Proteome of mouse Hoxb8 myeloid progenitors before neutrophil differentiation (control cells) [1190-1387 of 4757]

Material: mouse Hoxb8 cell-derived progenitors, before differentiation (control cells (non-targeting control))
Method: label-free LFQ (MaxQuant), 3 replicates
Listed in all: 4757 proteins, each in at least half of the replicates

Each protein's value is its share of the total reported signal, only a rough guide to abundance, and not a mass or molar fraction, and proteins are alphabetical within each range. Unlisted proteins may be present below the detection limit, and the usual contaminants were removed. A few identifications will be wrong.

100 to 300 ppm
gene,protein_id,description
Aars1,Q8BGQ7,"Alanine--tRNA ligase, cytoplasmic"
Acads,Q07417,"Short-chain specific acyl-CoA dehydrogenase, mitochondrial"
Adam10,O35598,Disintegrin and metalloproteinase domain-containing protein 10
Adnp,Q9Z103,Activity-dependent neuroprotector homeobox protein
Adss1,P28650,Adenylosuccinate synthetase isozyme 1
Agps,Q8C0I1,"Alkyldihydroxyacetonephosphate synthase, peroxisomal"
Aip,O08915,AH receptor-interacting protein
Akr1a1,Q9JII6,Aldo-keto reductase family 1 member A1
Aldh18a1,Q9Z110,Delta-1-pyrroline-5-carboxylate synthase
Ankrd17,Q99NH0,Ankyrin repeat domain-containing protein 17
Ankrd44,B2RXR6,Serine/threonine-protein phosphatase 6 regulatory ankyrin repeat subunit B
Anxa11,P97384,Annexin A11
Anxa2,P07356,Annexin A2
Ap2b1,Q9DBG3,AP-2 complex subunit beta
Apmap,Q9D7N9,Adipocyte plasma membrane-associated protein
Arap1,Q4LDD4,"Arf-GAP with Rho-GAP domain, ANK repeat and PH domain-containing protein 1"
Arglu1,Q3UL36,Arginine and glutamate-rich protein 1
Arhgap15,Q811M1,Rho GTPase-activating protein 15
Arl6ip5,Q8R5J9,PRA1 family protein 3
Atp6v1e1,P50518,V-type proton ATPase subunit E 1
Atp6v1f,Q9D1K2,V-type proton ATPase subunit F
Atp6v1g1,Q9CR51,V-type proton ATPase subunit G 1
Atxn10,P28658,Ataxin-10
Bag6,Q9Z1R2,Large proline-rich protein BAG6
Bcap31,Q61335,B-cell receptor-associated protein 31
Bcas2,Q9D287,Pre-mRNA-splicing factor SPF27
Bclaf1,Q8K019,Bcl-2-associated transcription factor 1
Bop1,P97452,Ribosome biogenesis protein BOP1
Brat1,Q8C3R1,Integrator complex assembly factor BRAT1
Calcrl,Q9R1W5,Calcitonin gene-related peptide type 1 receptor
Casp8,O89110,Caspase-8
Cd47,A0A2R8W6P0,Leukocyte surface antigen CD47
Cdk4,P30285,Cyclin-dependent kinase 4
Cdk7,Q03147,Cyclin-dependent kinase 7
Cep131,Q62036,Centrosomal protein of 131 kDa
Cggbp1,Q8BHG9,CGG triplet repeat-binding protein 1
Chchd3,Q9CRB9,MICOS complex subunit Mic19
Ciapin1,Q8WTY4,Anamorsin
Cisd2,Q9CQB5,CDGSH iron-sulfur domain-containing protein 2
Cmtm7,Q9ESD6,CKLF-like MARVEL transmembrane domain-containing protein 7
Cnn2,Q08093,Calponin-2
Cnn3,Q9DAW9,Calponin-3
Coasy,Q9DBL7,Bifunctional coenzyme A synthase
Cog7,Q3UM29,Conserved oligomeric Golgi complex subunit 7
Copb2,O55029,Coatomer subunit beta'
Copg1,Q9QZE5,Coatomer subunit gamma-1
Cops4,O88544,COP9 signalosome complex subunit 4
Cops8,Q8VBV7,COP9 signalosome complex subunit 8
Coro1c,Q9WUM4,Coronin-1C
Cpsf3,Q9QXK7,Cleavage and polyadenylation specificity factor subunit 3
Creb1,Q01147,Cyclic AMP-responsive element-binding protein 1
Ctnnd1,P30999,Catenin delta-1
Dctn2,Q99KJ8,Dynactin subunit 2
Ddx46,Q569Z5,Probable ATP-dependent RNA helicase DDX46
Dhx36,Q8VHK9,ATP-dependent DNA/RNA helicase DHX36
Dnajc2,P54103,DnaJ homolog subfamily C member 2
Dnajc3,Q91YW3,DnaJ homolog subfamily C member 3
Dnpep,Q9Z2W0,Aspartyl aminopeptidase
Dock2,Q8C3J5,Dedicator of cytokinesis protein 2
Dpm3,Q9D1Q4,Dolichol-phosphate mannosyltransferase subunit 3
Dr1,Q91WV0,Protein Dr1
Ecpas,Q6PDI5,Proteasome adapter and scaffold protein ECM29
Elovl1,Q9JLJ5,Very long chain fatty acid elongase 1
Epb41,P48193,Protein 4.1
Erlin2,Q8BFZ9,Erlin-2
Fads2,Q9Z0R9,Acyl-CoA 6-desaturase
Fkbp5,Q64378,Peptidyl-prolyl cis-trans isomerase FKBP5
Frg1,P97376,Protein FRG1
Ftsj3,Q9DBE9,pre-rRNA 2'-O-ribose RNA methyltransferase FTSJ3
Fubp3,A2AJ72,Far upstream element (FUSE) binding protein 3
Fxr1,Q61584,RNA-binding protein FXR1
Gar1,Q9CY66,H/ACA ribonucleoprotein complex subunit 1
Gk,Q64516,Glycerol kinase
Gls,D3Z7P3,"Glutaminase kidney isoform, mitochondrial"
Gnl3,Q8CI11,Guanine nucleotide-binding protein-like 3
Gsdmd,Q9D8T2,Gasdermin-D
Gtf2i,Q9ESZ8,General transcription factor II-I
Gtpbp4,Q99ME9,GTP-binding protein 4
Gys1,Q9Z1E4,"Glycogen [starch] synthase, muscle"
Hmgn2,P09602,Non-histone chromosomal protein HMG-17
Hnrnph2,P70333,Heterogeneous nuclear ribonucleoprotein H2
Iars1,Q8BU30,"Isoleucine--tRNA ligase, cytoplasmic"
Impa2,Q91UZ5,Inositol monophosphatase 2
Inpp5d,Q9ES52,"Phosphatidylinositol 3,4,5-trisphosphate 5-phosphatase 1"
Itga5,P11688,Integrin alpha-5
Itga6,Q61739,Integrin alpha-6
Itgb2,P11835,Integrin beta-2
Jpt1,P97825,Jupiter microtubule associated homolog 1
Kif5b,Q61768,Kinesin-1 heavy chain
Kpna3,O35344,Importin subunit alpha-4
Letm1,Q9Z2I0,Mitochondrial proton/calcium exchanger protein
Lrrc47,Q505F5,Leucine-rich repeat-containing protein 47
Lsm6,P62313,U6 snRNA-associated Sm-like protein LSm6
Luc7l,Q9CYI4,Putative RNA-binding protein Luc7-like 1
Map2k2,Q63932,Dual specificity mitogen-activated protein kinase kinase 2
Mapkapk2,P49138,MAP kinase-activated protein kinase 2
Mcmbp,Q8R3C0,Mini-chromosome maintenance complex-binding protein
Mesd,Q9ERE7,LRP chaperone MESD
Metap2,O08663,Methionine aminopeptidase 2
Mical1,Q8VDP3,[F-actin]-monooxygenase MICAL1
Mki67,E9PVX6,Proliferation marker protein Ki-67
Mrps31,Q61733,Small ribosomal subunit protein mS31
Mrto4,Q9D0I8,mRNA turnover protein 4 homolog
Mthfd1l,Q3V3R1,"Monofunctional C1-tetrahydrofolate synthase, mitochondrial"
Myg1,Q9JK81,MYG1 exonuclease
Naa10,Q9QY36,N-alpha-acetyltransferase 10
Naa15,Q80UM3,"N-alpha-acetyltransferase 15, NatA auxiliary subunit"
Ncbp1,Q3UYV9,Nuclear cap-binding protein subunit 1
Ncln,Q8VCM8,BOS complex subunit NCLN
Ndufa8,Q9DCJ5,NADH dehydrogenase [ubiquinone] 1 alpha subcomplex subunit 8
Ndufab1,Q9CR21,"Acyl carrier protein, mitochondrial"
Ndufb3,Q9CQZ6,NADH dehydrogenase [ubiquinone] 1 beta subcomplex subunit 3
Ndufb9,Q9CQJ8,NADH dehydrogenase [ubiquinone] 1 beta subcomplex subunit 9
Ndufs3,Q9DCT2,"NADH dehydrogenase [ubiquinone] iron-sulfur protein 3, mitochondrial"
Ndufs7,Q9DC70,"NADH dehydrogenase [ubiquinone] iron-sulfur protein 7, mitochondrial"
Ndufv2,Q9D6J6,"NADH dehydrogenase [ubiquinone] flavoprotein 2, mitochondrial"
Nemf,Q8CCP0,Ribosome quality control complex subunit NEMF
Nol6,Q8R5K4,Nucleolar protein 6
Npepps,Q11011,Puromycin-sensitive aminopeptidase
Nsdhl,Q9R1J0,"Sterol-4-alpha-carboxylate 3-dehydrogenase, decarboxylating"
Nudt21,Q9CQF3,Cleavage and polyadenylation specificity factor subunit 5
Nup98,Q6PFD9,Nuclear pore complex protein Nup98-Nup96
Ogdh,Q60597,2-oxoglutarate dehydrogenase complex component E1
Pafah1b1,P63005,Platelet-activating factor acetylhydrolase IB subunit beta
Pcmt1,P23506,Protein-L-isoaspartate(D-aspartate) O-methyltransferase
Pcyox1l,Q8C7K6,Prenylcysteine oxidase 1-like
Pdxk,Q8K183,Pyridoxal kinase
Pes1,Q9EQ61,Pescadillo homolog
Pfkl,P12382,"ATP-dependent 6-phosphofructokinase, liver type"
Pgm1,Q9D0F9,Phosphoglucomutase-1
Phf5a,P83870,PHD finger-like domain-containing protein 5A
Pik3r4,Q8VD65,Phosphoinositide 3-kinase regulatory subunit 4
Pip4k2a,O70172,Phosphatidylinositol 5-phosphate 4-kinase type-2 alpha
Plek,Q9JHK5,Pleckstrin
Polr3d,Q91WD1,DNA-directed RNA polymerase III subunit RPC4
Ppa2,Q91VM9,"Inorganic pyrophosphatase 2, mitochondrial"
Ppig,A2AR02,Peptidyl-prolyl cis-trans isomerase G
Ppih,Q9D868,Peptidyl-prolyl cis-trans isomerase H
Ppp2r1b,Q7TNP2,Serine/threonine-protein phosphatase 2A 65 kDa regulatory subunit A beta isoform
Ppp2r5d,Q91V89,Serine/threonine-protein phosphatase 2A 56 kDa regulatory subunit
Ppp4r3a,Q6P2K6,Serine/threonine-protein phosphatase 4 regulatory subunit 3A
Prkaca,P05132,cAMP-dependent protein kinase catalytic subunit alpha
Prrc2c,Q3TLH4,Protein PRRC2C
Psmb9,P28076,Proteasome subunit beta type-9
Pxn,Q8VI36,Paxillin
Pycr2,Q922Q4,Pyrroline-5-carboxylate reductase 2
Pycr3,Q9DCC4,Pyrroline-5-carboxylate reductase 3
Rab1b,Q9D1G1,Ras-related protein Rab-1B
Rab31,Q921E2,Ras-related protein Rab-31
Rbm14,Q8C2Q3,RNA-binding protein 14
Rfc2,Q9WUK4,Replication factor C subunit 2
Rpe,Q8VEE0,Ribulose-phosphate 3-epimerase
Scly,Q9JLI6,Selenocysteine lyase
Sec13,Q9D1M0,Protein SEC13 homolog
Sf1,Q64213,Splicing factor 1
Sh3gl1,Q62419,Endophilin-A2
Shmt1,P50431,"Serine hydroxymethyltransferase, cytosolic"
Slc25a4,P48962,ADP/ATP translocase 1
Smarcb1,Q9Z0H3,SWI/SNF-related matrix-associated actin-dependent regulator of chromatin subfamily B member 1
Smarcd2,Q99JR8,SWI/SNF-related matrix-associated actin-dependent regulator of chromatin subfamily D member 2
Smc4,Q8CG47,Structural maintenance of chromosomes protein 4
Snx5,Q9D8U8,Sorting nexin-5
Spcs3,Q6ZWQ7,Signal peptidase complex subunit 3
Srp68,Q8BMA6,Signal recognition particle subunit SRP68
Srpk1,O70551,SRSF protein kinase 1
Srpk2,O54781,SRSF protein kinase 2
Srpra,Q9DBG7,Signal recognition particle receptor subunit alpha
Srprb,P47758,Signal recognition particle receptor subunit beta
Srrm1,Q52KI8,Serine/arginine repetitive matrix protein 1
Srsf11,Q3UIX4,Serine and arginine-rich splicing factor 11
Strbp,Q91WM1,Spermatid perinuclear RNA-binding protein
Stxbp2,Q64324,Syntaxin-binding protein 2
Suclg1,Q9WUM5,"Succinate--CoA ligase [ADP/GDP-forming] subunit alpha, mitochondrial"
Tapbp,Q9R233,Tapasin
Tax1bp1,Q3UKC1,Tax1-binding protein 1 homolog
Tbl3,Q8C4J7,Transducin beta-like protein 3
Thumpd1,Q99J36,THUMP domain-containing protein 1
Thy1,P01831,Thy-1 membrane glycoprotein
Tial1,P70318,Nucleolysin TIAR
Timm9,Q9WV98,Mitochondrial import inner membrane translocase subunit Tim9
Tmed4,Q8R1V4,Transmembrane emp24 domain-containing protein 4
Tmem176b,Q9R1Q6,Transmembrane protein 176B
Tmod3,Q9JHJ0,Tropomodulin-3
Tnfaip8,Q921Z5,Tumor necrosis factor alpha-induced protein 8
Trnt1,Q8K1J6,"CCA tRNA nucleotidyltransferase 1, mitochondrial"
Trpc4ap,Q9JLV2,Short transient receptor potential channel 4-associated protein
Txndc12,Q9CQU0,Thioredoxin domain-containing protein 12
Ubtf,P25976,Nucleolar transcription factor 1
Upf1,Q9EPU0,Regulator of nonsense transcripts 1
Uqcrfs1,Q9CR68,"Cytochrome b-c1 complex subunit Rieske, mitochondrial"
Uqcrh,P99028,"Cytochrome b-c1 complex subunit 6, mitochondrial"
Uqcrq,Q9CQ69,Cytochrome b-c1 complex subunit 8
Utrn,E9Q6R7,Utrophin
Vasp,P70460,Vasodilator-stimulated phosphoprotein
Vps4b,P46467,Vacuolar protein sorting-associated protein 4B
Zc3h15,Q3TIV5,Zinc finger CCCH domain-containing protein 15
Zc3h18,Q0P678,Zinc finger CCCH domain-containing protein 18
Zpr1,Q62384,Zinc finger protein ZPR1